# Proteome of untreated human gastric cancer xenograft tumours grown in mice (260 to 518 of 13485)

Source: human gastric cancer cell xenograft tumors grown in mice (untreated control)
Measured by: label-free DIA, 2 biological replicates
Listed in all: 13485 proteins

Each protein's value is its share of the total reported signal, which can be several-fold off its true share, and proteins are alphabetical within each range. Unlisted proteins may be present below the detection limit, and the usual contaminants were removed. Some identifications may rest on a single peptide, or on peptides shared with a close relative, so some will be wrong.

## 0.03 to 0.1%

| gene name | protein name | organism |
| --- | --- | --- |
| ACLY | ATP-citrate synthase | Homo sapiens |
| ACSL5 | Long-chain-fatty-acid--CoA ligase 5 | Homo sapiens |
| AHCY | Adenosylhomocysteinase | Homo sapiens |
| Ahsg | Alpha-2-HS-glycoprotein | Mus musculus |
| AK2 | Adenylate kinase 2, mitochondrial | Homo sapiens |
| ALDH2 | Aldehyde dehydrogenase, mitochondrial | Homo sapiens |
| ALDH3A2 | Aldehyde dehydrogenase family 3 member A2 | Homo sapiens |
| Aldh3b1 | Aldehyde dehydrogenase family 3 member B1 | Mus musculus |
| ALDH7A1 | Alpha-aminoadipic semialdehyde dehydrogenase | Homo sapiens |
| ALYREF | THO complex subunit 4 | Homo sapiens |
| Anp32a | Acidic leucine-rich nuclear phosphoprotein 32 family member A | Mus musculus |
| Anxa5 | Annexin A5 | Mus musculus |
| ANXA7 | Annexin A7 | Homo sapiens |
| ARCN1 | Coatomer subunit delta | Homo sapiens |
| ARPC3 | Actin-related protein 2/3 complex subunit 3 | Homo sapiens |
| Arpc5 | Actin-related protein 2/3 complex subunit 5 | Mus musculus |
| ASCC3 | Activating signal cointegrator 1 complex subunit 3 | Homo sapiens |
| ATP5MJ | ATP synthase F(0) complex subunit j, mitochondrial | Homo sapiens |
| ATP5PO | ATP synthase peripheral stalk subunit OSCP, mitochondrial | Homo sapiens |
| AXL | Tyrosine-protein kinase receptor UFO | Homo sapiens |
| BAG2 | BAG family molecular chaperone regulator 2 | Homo sapiens |
| BANF1 | Barrier-to-autointegration factor | Homo sapiens |
| Bgn | Biglycan | Mus musculus |
| Blvrb | Flavin reductase (NADPH) | Mus musculus |
| Ca2 | Carbonic anhydrase 2 | Mus musculus |
| CALD1 | Caldesmon | Homo sapiens |
| CALU | Calumenin | Homo sapiens |
| Capn2 | Calpain-2 catalytic subunit | Mus musculus |
| CAPN2 | Calpain-2 catalytic subunit | Homo sapiens |
| CAPNS1 | Calpain small subunit 1 | Homo sapiens |
| Capzb | F-actin-capping protein subunit beta | Mus musculus |
| CAV2 | Caveolin-2 | Homo sapiens |
| CCT2 | T-complex protein 1 subunit beta | Homo sapiens |
| CCT4 | T-complex protein 1 subunit delta | Homo sapiens |
| CCT6A | T-complex protein 1 subunit zeta | Homo sapiens |
| CCT7 | T-complex protein 1 subunit eta | Homo sapiens |
| CCT8 | T-complex protein 1 subunit theta | Homo sapiens |
| CD44 | CD44 antigen | Homo sapiens |
| CDK12 | Cyclin-dependent kinase 12 | Homo sapiens |
| Cfl1 | Cofilin-1 | Mus musculus |
| CFL2 | Cofilin-2 | Homo sapiens |
| CISD1 | CDGSH iron-sulfur domain-containing protein 1 | Homo sapiens |
| CLIP1 | CAP-Gly domain-containing linker protein 1 | Homo sapiens |
| CNN3 | Calponin-3 | Homo sapiens |
| COG5 | Conserved oligomeric Golgi complex subunit 5 | Homo sapiens |
| Cotl1 | Coactosin-like protein | Mus musculus |
| CPNE3 | Copine-3 | Homo sapiens |
| Crabp1 | Cellular retinoic acid-binding protein 1 | Mus musculus |
| CS | Citrate synthase, mitochondrial | Homo sapiens |
| CSE1L | Exportin-2 | Homo sapiens |
| CSTB | Cystatin-B | Homo sapiens |
| Ctsb | Cathepsin B | Mus musculus |
| CTTN | Src substrate cortactin | Homo sapiens |
| CUL3 | Cullin-3 | Homo sapiens |
| CYC1 | Cytochrome c1, heme protein, mitochondrial | Homo sapiens |
| CYCS | Cytochrome c | Homo sapiens |
| Cyp3a13 | Cytochrome P450 3A13 | Mus musculus |
| DARS1 | Aspartate--tRNA ligase, cytoplasmic | Homo sapiens |
| Ddost | Dolichyl-diphosphooligosaccharide--protein glycosyltransferase 48 kDa subunit | Mus musculus |
| DDX5 | Probable ATP-dependent RNA helicase DDX5 | Homo sapiens |
| DHX9 | ATP-dependent RNA helicase A | Homo sapiens |
| DPYSL3 | Dihydropyrimidinase-related protein 3 | Homo sapiens |
| DYNC1H1 | Cytoplasmic dynein 1 heavy chain 1 | Homo sapiens |
| EDC4 | Enhancer of mRNA-decapping protein 4 | Homo sapiens |
| EEF1B2 | Elongation factor 1-beta | Homo sapiens |
| Eif2s1 | Eukaryotic translation initiation factor 2 subunit 1 | Mus musculus |
| EIF3B | Eukaryotic translation initiation factor 3 subunit B | Homo sapiens |
| EIF3G | Eukaryotic translation initiation factor 3 subunit G | Homo sapiens |
| EIF4H | Eukaryotic translation initiation factor 4H | Homo sapiens |
| Eif6 | Eukaryotic translation initiation factor 6 | Mus musculus |
| EMD | Emerin | Homo sapiens |
| EML5 | Echinoderm microtubule-associated protein-like 5 | Homo sapiens |
| Eno1 | Alpha-enolase | Mus musculus |
| Eno3 | Beta-enolase | Mus musculus |
| ETNK1 | Ethanolamine kinase 1 | Homo sapiens |
| FAT3 | Protocadherin Fat 3 | Homo sapiens |
| FEN1 | Flap endonuclease 1 | Homo sapiens |
| FSCN1 | Fascin | Homo sapiens |
| Fth1 | Ferritin heavy chain | Mus musculus |
| Ftl1 | Ferritin light chain 1 | Mus musculus |
| FUS | RNA-binding protein FUS | Homo sapiens |
| G3BP1 | Ras GTPase-activating protein-binding protein 1 | Homo sapiens |
| GANAB | Neutral alpha-glucosidase AB | Homo sapiens |
| Glo1 | Lactoylglutathione lyase | Mus musculus |
| GLOD4 | Glyoxalase domain-containing protein 4 | Homo sapiens |
| GLUD1 | Glutamate dehydrogenase 1, mitochondrial | Homo sapiens |
| Gnai2 | Guanine nucleotide-binding protein G(i) subunit alpha-2 | Mus musculus |
| GNB4 | Guanine nucleotide-binding protein subunit beta-4 | Homo sapiens |
| GOLIM4 | Golgi integral membrane protein 4 | Homo sapiens |
| GOPC | Golgi-associated PDZ and coiled-coil motif-containing protein | Homo sapiens |
| GOT2 | Aspartate aminotransferase, mitochondrial | Homo sapiens |
| GSTP1 | Glutathione S-transferase P | Homo sapiens |
| H1-5 | Histone H1.5 | Mus musculus |
| HEBP1 | Heme-binding protein 1 | Homo sapiens |
| HINT1 | Adenosine 5'-monophosphoramidase HINT1 | Homo sapiens |
| HK1 | Hexokinase-1 | Homo sapiens |
| Hmga1 | High mobility group protein HMG-I/HMG-Y | Mus musculus |
| HMGB2 | High mobility group protein B2 | Homo sapiens |
| Hmgn2 | Non-histone chromosomal protein HMG-17 | Mus musculus |
| HNRNPDL | Heterogeneous nuclear ribonucleoprotein D-like | Homo sapiens |
| HNRNPH3 | Heterogeneous nuclear ribonucleoprotein H3 | Homo sapiens |
| Hnrnpl | Heterogeneous nuclear ribonucleoprotein L | Mus musculus |
| HNRNPL | Heterogeneous nuclear ribonucleoprotein L | Homo sapiens |
| HPRT1 | Hypoxanthine-guanine phosphoribosyltransferase | Homo sapiens |
| HSPA8 | Heat shock cognate 71 kDa protein | Homo sapiens |
| Ighg1 | Ig gamma-1 chain C region secreted form | Mus musculus |
| Ighm | Immunoglobulin heavy constant mu | Mus musculus |
| IKBKB | Inhibitor of nuclear factor kappa-B kinase subunit beta | Homo sapiens |
| ILF3 | Interleukin enhancer-binding factor 3 | Homo sapiens |
| IMPDH2 | Inosine-5'-monophosphate dehydrogenase 2 | Homo sapiens |
| IQGAP1 | Ras GTPase-activating-like protein IQGAP1 | Homo sapiens |
| KHDRBS1 | KH domain-containing, RNA-binding, signal transduction-associated protein 1 | Homo sapiens |
| KHSRP | Far upstream element-binding protein 2 | Homo sapiens |
| Kng1 | Kininogen-1 | Mus musculus |
| KPNB1 | Importin subunit beta-1 | Homo sapiens |
| KRT19 | Keratin, type I cytoskeletal 19 | Homo sapiens |
| Lamc1 | Laminin subunit gamma-1 | Mus musculus |
| LARP1 | La-related protein 1 | Homo sapiens |
| LASP1 | LIM and SH3 domain protein 1 | Homo sapiens |
| Lcp1 | Plastin-2 | Mus musculus |
| Ldha | L-lactate dehydrogenase A chain | Mus musculus |
| Lgals1 | Galectin-1 | Mus musculus |
| LRRC59 | Leucine-rich repeat-containing protein 59 | Homo sapiens |
| LUZP1 | Leucine zipper protein 1 | Homo sapiens |
| MACROH2A1 | Core histone macro-H2A.1 | Homo sapiens |
| MAP4 | Microtubule-associated protein 4 | Homo sapiens |
| MAPRE1 | Microtubule-associated protein RP/EB family member 1 | Homo sapiens |
| MATR3 | Matrin-3 | Homo sapiens |
| MDH1 | Malate dehydrogenase, cytoplasmic | Homo sapiens |
| MFAP1 | Microfibrillar-associated protein 1 | Homo sapiens |
| MGST1 | Microsomal glutathione S-transferase 1 | Homo sapiens |
| Mocs3 | Adenylyltransferase and sulfurtransferase MOCS3 | Mus musculus |
| MT-CO2 | Cytochrome c oxidase subunit 2 | Homo sapiens |
| MTHFD1 | C-1-tetrahydrofolate synthase, cytoplasmic | Homo sapiens |
| Mug1 | Murinoglobulin-1 | Mus musculus |
| MVP | Major vault protein | Homo sapiens |
| MYCBP2 | E3 ubiquitin-protein ligase MYCBP2 | Homo sapiens |
| Myh4 | Myosin-4 | Mus musculus |
| Myl1 | Myosin light chain 1/3, skeletal muscle isoform | Mus musculus |
| NAA15 | N-alpha-acetyltransferase 15, NatA auxiliary subunit | Homo sapiens |
| Naca | Nascent polypeptide-associated complex subunit alpha, muscle-specific form | Mus musculus |
| NASP | Nuclear autoantigenic sperm protein | Homo sapiens |
| NDRG1 | Protein NDRG1 | Homo sapiens |
| NONO | Non-POU domain-containing octamer-binding protein | Homo sapiens |
| NUDT12 | NAD-capped RNA hydrolase NUDT12 | Homo sapiens |
| NXF1 | Nuclear RNA export factor 1 | Homo sapiens |
| OCIAD2 | OCIA domain-containing protein 2 | Homo sapiens |
| PAFAH1B3 | Platelet-activating factor acetylhydrolase IB subunit alpha1 | Homo sapiens |
| PARN | Poly(A)-specific ribonuclease PARN | Homo sapiens |
| Pdap1 | 28 kDa heat- and acid-stable phosphoprotein | Mus musculus |
| PDCD4 | Programmed cell death protein 4 | Homo sapiens |
| PDCD6IP | Programmed cell death 6-interacting protein | Homo sapiens |
| PDIA6 | Protein disulfide-isomerase A6 | Homo sapiens |
| PDXP | Chronophin | Homo sapiens |
| PFDN5 | Prefoldin subunit 5 | Homo sapiens |
| PFN2 | Profilin-2 | Homo sapiens |
| PGD | 6-phosphogluconate dehydrogenase, decarboxylating | Homo sapiens |
| PGLS | 6-phosphogluconolactonase | Homo sapiens |
| Pkm | Pyruvate kinase PKM | Mus musculus |
| Plec | Plectin | Mus musculus |
| PLP2 | Proteolipid protein 2 | Homo sapiens |
| PNP | Purine nucleoside phosphorylase | Homo sapiens |
| POLR2B | DNA-directed RNA polymerase II subunit RPB2 | Homo sapiens |
| PPL | Periplakin | Homo sapiens |
| PPP2R1A | Serine/threonine-protein phosphatase 2A 65 kDa regulatory subunit A alpha isoform | Homo sapiens |
| Prdx1 | Peroxiredoxin-1 | Mus musculus |
| Prdx2 | Peroxiredoxin-2 | Mus musculus |
| PRDX2 | Peroxiredoxin-2 | Homo sapiens |
| PRDX4 | Peroxiredoxin-4 | Homo sapiens |
| Prkcsh | Glucosidase 2 subunit beta | Mus musculus |
| PRKDC | DNA-dependent protein kinase catalytic subunit | Homo sapiens |
| PRPF19 | Pre-mRNA-processing factor 19 | Homo sapiens |
| PSMA1 | Proteasome subunit alpha type-1 | Homo sapiens |
| Psma4 | Proteasome subunit alpha type-4 | Mus musculus |
| PSMB1 | Proteasome subunit beta type-1 | Homo sapiens |
| PSMB2 | Proteasome subunit beta type-2 | Homo sapiens |
| PSME2 | Proteasome activator complex subunit 2 | Homo sapiens |
| PUF60 | Poly(U)-binding-splicing factor PUF60 | Homo sapiens |
| PYGB | Glycogen phosphorylase, brain form | Homo sapiens |
| Pzp | Pregnancy zone protein | Mus musculus |
| Rab1b | Ras-related protein Rab-1B | Mus musculus |
| Rab5c | Ras-related protein Rab-5C | Mus musculus |
| RALY | RNA-binding protein Raly | Homo sapiens |
| RANBP1 | Ran-specific GTPase-activating protein | Homo sapiens |
| RBBP7 | Histone-binding protein RBBP7 | Homo sapiens |
| RBM3 | RNA-binding protein 3 | Homo sapiens |
| Rbmxl1 | RNA binding motif protein, X-linked-like-1 | Mus musculus |
| RCN1 | Reticulocalbin-1 | Homo sapiens |
| Rcn1 | Reticulocalbin-1 | Mus musculus |
| RECQL | ATP-dependent DNA helicase Q1 | Homo sapiens |
| RETREG2 | Reticulophagy regulator 2 | Homo sapiens |
| RNH1 | Ribonuclease inhibitor | Homo sapiens |
| ROCK2 | Rho-associated protein kinase 2 | Homo sapiens |
| RPL18A | Large ribosomal subunit protein eL20 | Homo sapiens |
| RPL28 | Large ribosomal subunit protein eL28 | Homo sapiens |
| RPL36 | Large ribosomal subunit protein eL36 | Homo sapiens |
| RPL36AL | Ribosomal protein eL42-like | Homo sapiens |
| RPL7 | Large ribosomal subunit protein uL30 | Homo sapiens |
| RPN1 | Dolichyl-diphosphooligosaccharide--protein glycosyltransferase subunit 1 | Homo sapiens |
| RPS21 | Small ribosomal subunit protein eS21 | Homo sapiens |
| RPS5 | Small ribosomal subunit protein uS7 | Homo sapiens |
| RTCB | RNA-splicing ligase RtcB homolog | Homo sapiens |
| RTN3 | Reticulon-3 | Homo sapiens |
| SBF2 | Myotubularin-related protein 13 | Homo sapiens |
| SEC31A | Protein transport protein Sec31A | Homo sapiens |
| SEPTIN7 | Septin-7 | Homo sapiens |
| SERBP1 | SERPINE1 mRNA-binding protein 1 | Homo sapiens |
| SERPINB1 | Leukocyte elastase inhibitor | Homo sapiens |
| Serpinh1 | Serpin H1 | Mus musculus |
| SMCHD1 | Structural maintenance of chromosomes flexible hinge domain-containing protein 1 | Homo sapiens |
| SOD1 | Superoxide dismutase [Cu-Zn] | Homo sapiens |
| SRSF7 | Serine/arginine-rich splicing factor 7 | Homo sapiens |
| St13 | Hsc70-interacting protein | Mus musculus |
| STRAP | Serine-threonine kinase receptor-associated protein | Homo sapiens |
| STX8 | Syntaxin-8 | Homo sapiens |
| TAGLN2 | Transgelin-2 | Homo sapiens |
| TCP1 | T-complex protein 1 subunit alpha | Homo sapiens |
| TLN1 | Talin-1 | Homo sapiens |
| TMED10 | Transmembrane emp24 domain-containing protein 10 | Homo sapiens |
| Tmed10 | Transmembrane emp24 domain-containing protein 10 | Mus musculus |
| TMPO | Lamina-associated polypeptide 2, isoform alpha | Homo sapiens |
| TNC | Tenascin | Homo sapiens |
| Tnnt3 | Troponin T, fast skeletal muscle | Mus musculus |
| TOMM34 | Mitochondrial import receptor subunit TOM34 | Homo sapiens |
| TPD52L2 | Tumor protein D54 | Homo sapiens |
| TTC27 | Tetratricopeptide repeat protein 27 | Homo sapiens |
| Ttr | Transthyretin | Mus musculus |
| TUFM | Elongation factor Tu, mitochondrial | Homo sapiens |
| TXNDC17 | Thioredoxin domain-containing protein 17 | Homo sapiens |
| TXNL1 | Thioredoxin-like protein 1 | Homo sapiens |
| UBA1 | Ubiquitin-like modifier-activating enzyme 1 | Homo sapiens |
| UBR4 | E3 ubiquitin-protein ligase UBR4 | Homo sapiens |
| UGGT1 | UDP-glucose:glycoprotein glucosyltransferase 1 | Homo sapiens |
| USP14 | Ubiquitin carboxyl-terminal hydrolase 14 | Homo sapiens |
| VAPA | Vesicle-associated membrane protein-associated protein A | Homo sapiens |
| WARS1 | Tryptophan--tRNA ligase, cytoplasmic | Homo sapiens |
| WDR18 | WD repeat-containing protein 18 | Homo sapiens |
| XPO1 | Exportin-1 | Homo sapiens |
| XRCC5 | X-ray repair cross-complementing protein 5 | Homo sapiens |
| XRCC6 | X-ray repair cross-complementing protein 6 | Homo sapiens |
| YARS1 | Tyrosine--tRNA ligase, cytoplasmic | Homo sapiens |
| YBX1 | Y-box-binding protein 1 | Homo sapiens |
| ZNHIT2 | Zinc finger HIT domain-containing protein 2 | Homo sapiens |

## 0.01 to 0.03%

| gene | protein name | matched species |
| --- | --- | --- |
| Apoa4 | Apolipoprotein A-IV | Mus musculus |
| ATP6V1C1 | V-type proton ATPase subunit C 1 | Homo sapiens |
| CACYBP | Calcyclin-binding protein | Homo sapiens |
| CARHSP1 | Calcium-regulated heat-stable protein 1 | Homo sapiens |
| LGALS3BP | Galectin-3-binding protein | Homo sapiens |
| LMNB2 | Lamin-B2 | Homo sapiens |
| MARK2 | Serine/threonine-protein kinase MARK2 | Homo sapiens |
| NHLRC2 | NHL repeat-containing protein 2 | Homo sapiens |
| NUDC | Nuclear migration protein nudC | Homo sapiens |
| PSMA3 | Proteasome subunit alpha type-3 | Homo sapiens |
| PTPN12 | Tyrosine-protein phosphatase non-receptor type 12 | Homo sapiens |
| S100a8 | Protein S100-A8 | Mus musculus |
| Serpina1d | Alpha-1-antitrypsin 1-4 | Mus musculus |
| SPAG9 | C-Jun-amino-terminal kinase-interacting protein 4 | Homo sapiens |
| TOP1 | DNA topoisomerase 1 | Homo sapiens |
| VDAC3 | Non-selective voltage-gated ion channel VDAC3 | Homo sapiens |